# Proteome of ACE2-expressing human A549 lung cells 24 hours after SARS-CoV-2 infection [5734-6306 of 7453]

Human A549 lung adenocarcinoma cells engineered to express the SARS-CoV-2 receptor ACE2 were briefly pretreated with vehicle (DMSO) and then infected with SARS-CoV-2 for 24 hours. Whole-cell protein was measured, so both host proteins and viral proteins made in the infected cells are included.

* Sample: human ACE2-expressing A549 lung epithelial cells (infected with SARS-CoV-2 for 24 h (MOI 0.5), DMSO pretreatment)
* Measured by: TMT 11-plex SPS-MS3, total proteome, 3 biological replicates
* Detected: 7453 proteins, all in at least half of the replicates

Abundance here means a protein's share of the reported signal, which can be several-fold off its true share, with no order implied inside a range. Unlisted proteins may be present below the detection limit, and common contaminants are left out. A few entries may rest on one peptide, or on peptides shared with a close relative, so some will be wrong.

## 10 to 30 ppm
ABHD17B; ACAD8; ACBD7; ACOT8; ACTMAP; ADARB2; ADAT1; AJUBA; ALG8; AMMECR1; ANAPC13; ANK1; ANKRD16; ANKZF1.
APOOL; ARFGEF3; ARHGAP28; ARL15; ARMC8; ARRDC1; ARV1; ASF1A; ASH1L; ATF1; ATXN7L3B; AVIL; AXL; BNIP3.
BRD9; C10orf67; C1S; CA2; CADM4; CALCOCO1; CAMKMT; CAPN5; CCDC134; CCDC141; CCDC186; CCDC71L; CDK4; CDKL5.
CELSR1; CENPC; CENPK; CEP192; CEP89; CFAP97; CGNL1; CHEK1; CHEK2; CHN1; CHST14; CLTCL1; COMMD1; COMTD1.
COPZ2; COX11; CSNK1G1; CTU2; CYB5R4; CYBRD1; DENND11; DHRS2; DIAPH3; DNASE2; DUS3L; DUSP4; DXO; ECSIT.
EEPD1; EFNA1; ELF1; EMC6; ENDOG; EPCAM; EPG5; ERCC8; ERG28; ERICH1; ESS2; EVL; FAM111B; FAM151A.
FBXO6; FDX2; FHL3; FLVCR1; FMNL2; FRY; FTSJ1; FZD6; GEMIN6; GEMIN7; GK; GLTP; GNB1L; GNPTG.
GORAB; GPNMB; GRK2; GSTCD; GUSB; GXYLT1; HDAC7; HELZ2; HIGD2A; HOMER1; HOOK1; HSCB; IFI30; IFT22.
IFT25; INCENP; INTS11; INTS8; IP6K1; ITPKC; KBTBD2; KIF18B; KIFAP3; KLHDC4; KLHL11; KMT2C; KRT20; LCMT2.
LHPP; LIAT1; LIMK2; LIPE; LPCAT4; LRIF1; LRRC8C; MAF1; MAFF; MAN2C1; MAP2K7; MAP4K4; MARK1; MCFD2.
MED13; MED18; MED22; MED7; MEGF9; MEN1; METTL15; MINDY3; MINK1; MIS12; MMP24OS; MPC2; MPP2; MRPL36.
MRPS18C; MT-ND1; MTLN; MTMR10; MTRR; MYH4; MYO3B; N4BP1; NANP; NAT14; NAV3; NCOA3; NDRG4; NDUFB2.
NEURL4; NHEJ1; NME3; NOPCHAP1; NPDC1; NSD3; NSMCE4A; NUMBL; OBSL1; PAXBP1; PCNX1; PIGBOS1; PIK3R2; PITPNM1.
PLAAT3; POFUT2; POGLUT1; POLB; PPFIA3; PRDX2; PRKCE; PRPF18; PRPF39; PRTFDC1; PTPN3; PUS7L; QPCTL; QPRT.
R3HDM4; RAB6C; RABIF; RAD51C; RASGRP2; RBM4B; RBX1; RECQL5; RHBDF2; RLIG1; RNF175; RPP14; RPUSD2; RWDD4.
RYR1; SCAMP4; SCFD2; SDC1; SDHAF2; SEC22A; SECISBP2L; SETD2; SFT2D2; SGSM3; SHFL; SHKBP1; SIPA1L1; SKA3.
SLC25A17; SLC27A1; SLC46A1; SLC9A1; SNIP1; SNRNP27; SNRPF; SNTB1; SNX14; SNX30; SP110; SPC24; SPC25; SPG11.
SPPL2A; SRCIN1; SRRM4; SSBP3; SSBP4; STAG1; STARD7; STEAP1; STK25; TAF6L; TAGLN3; TDRD3; TIMP1; TJAP1.
TLCD4; TM4SF1; TMCC1; TMEM238; TNIP2; TRAPPC10; TRAPPC2; TRAPPC6B; TRIM38; TRPM4; TSC1; TSC22D2; TTLL4; TUBB4A.
UBALD1; UGGT2; UNC13B; URGCP; USP6NL; VMA12; VPS13A; VPS13B; VPS54; WRN; WWP1; YPEL5; ZBTB8OS; ZNF593.
ZZZ3.

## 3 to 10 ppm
ABCC5; ABHD6; ABT1; AGTPBP1; AK5; ALG3; ALPK2; AMDHD2; ANPEP; AP4M1; AP4S1; ARHGAP42; ARHGEF10L; ARHGEF17; ARID4A; ARSA; ASAP3; ATAT1; ATP5MK; ATP6AP2; ATXN3.
AURKA; B4GALT3; BAHCC1; BCL7B; BDH1; BLOC1S2; BTBD9; C2orf72; C2orf76; C4orf46; C9orf40; CADPS; CAMLG; CBL; CBX4; CCDC178; CCDC32; CCDC59; CCDC85C; CCL2; CCNA2.
CDC42EP3; CDC42SE2; CDK8; CEACAM6; CEP43; CERS6; CFAP418; CHKA; CIR1; CIZ1; CKB; CLEC3B; CLN3; CLN5; CMTM4; CNTNAP1; CNTNAP3; CNTRL; COBL; COL12A1; COL1A1.
COMP; CORO1A; COX15; CWC25; CYP46A1; DAAM1; DAZAP2; DEAF1; DESI1; DGKZ; DGLUCY; DIP2A; DNLZ; DPY19L3; DUSP11; DUSP16; EEF1AKMT4; EFEMP1; ELOVL7; EML5; EMSY.
EPHB3; EXT2; F8A1; FAAP100; FAM118B; FAM241B; FAM83G; FBXO2; FCGRT; FERRY3; FGD4; G6PC3; GALNT10; GALNT5; GEMIN8; GLIPR1; GNA12; GPAA1; GPRC5C; GPRIN2; GPSM2.
GTSE1; GZF1; HDAC4; HLA-B; HLA-E; HOGA1; HOOK2; ICE2; IFT20; IGSF8; INPP5A; JADE1; JMY; KAT2A; KAT8; KDM5A; KDM5B; KDM5C; KDM6A; KHK; KLHL7.
KMT2B; LCP1; LIPA; LOXL2; LRATD2; LRP6; LSR; MAGI1; MAP3K10; MARVELD1; MAU2; MCL1; MED6; MFN1; MFSD5; MICA; MNT; MRTFA; MSL1; MT-CO1; MT-ND4.
MT1F; MTCL3; MTMR14; MTMR3; MTMR6; MUC19; MYL3; MYO7A; NAA20; NACA2; NDOR1; NDUFA1; NDUFAF3; NDUFAF8; NFATC3; NFYA; NOP10; NRG1; NRGN; NUDT12; NUDT4.
OMA1; OTUD5; OXCT1; P3H3; PANK1; PANK2; PARVB; PDE4B; PEAK1; PECR; PHYKPL; PIK3CA; PJA2; PKP4; PLCL2; PLEKHO2; PLPP1; PMF1; POLE2; POLE4; PPCDC.
PPP1R16A; PRDM15; PREX1; PSMG4; PTPRG; PTPRM; R3HDM2; RAB3IP; RAD1; RANBP17; RAP1GAP2; RAPGEF1; RASEF; RAVER2; RBM15B; RBMS1; RC3H2; RIOK1; RMND5A; RNF149; RPAP1.
RPAP2; RPS6KA4; RUNDC1; SCYL3; SDF2; SEC14L1; SELENOI; SELENOS; SENP1; SFR1; SIAE; SIGMAR1; SLC16A4; SLC39A11; SLC39A14; SLC39A8; SLC6A6; SLC7A6OS; SMTN; SMYD3; SREBF1.
SSH1; SSH2; STEAP2; STEAP3; STK11IP; STX2; SULT2B1; SUMF1; SUOX; TAF8; TASOR2; TASP1; TBC1D22A; TCF12; TECPR1; TEPSIN; TFB1M; TGFBR3; TLE3; TMEM131; TMEM167B.
TMEM237; TMEM59; TNFRSF1A; TPRN; TRAF3IP1; TRAPPC13; TRMT13; TRNAU1AP; TRPT1; TTC13; TTK; TUBB2A; TULP3; UBE2A; UBL3; UBN1; USF1; USP31; USP48; VGLL4; VLDLR.
VPS72; WASH6P; WDR41; WDR83; WWC1; YAE1; YIF1B; ZBTB11; ZBTB7B; ZCRB1; ZDBF2; ZDHHC20; ZFHX3; ZFYVE19; ZKSCAN1; ZNF385D; ZNF48; ZNHIT3; ZNRF3.